== Compounds identified in tomato (Solanum lycopersicum) petioles by LC-MS/MS ==

Petioles, the stalks that attach leaves to the stem, were dissected from a nursery-grown tomato plant (Solanum lycopersicum). They were extracted with an ethyl acetate, methanol and water mixture and analysed by reverse-phase liquid chromatography with tandem mass spectrometry in positive ion mode. Compounds were named by library matching of fragmentation spectra.

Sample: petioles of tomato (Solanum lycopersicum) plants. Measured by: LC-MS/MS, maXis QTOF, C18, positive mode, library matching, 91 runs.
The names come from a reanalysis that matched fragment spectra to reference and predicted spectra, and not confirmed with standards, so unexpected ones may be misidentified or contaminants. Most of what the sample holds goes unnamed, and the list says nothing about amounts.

Tomatidine: identified in 65 of 91 runs; Phenylalanine: identified in 47 of 91 runs; Chlorogenic acid: identified in 20 of 91 runs; Feruloylputrescine: identified in 8 of 91 runs; Feruloyltyramine: identified in 7 of 91 runs; Tryptophan: identified in 6 of 91 runs.

Tomatidine, the steroidal alkaloid aglycone of the tomato defence glycoalkaloid tomatine, was matched in the most runs. It may partly arise from in-source loss of the sugar chain from tomatine. Chlorogenic acid and the amides feruloylputrescine and feruloyltyramine represent the phenylpropanoid pathway.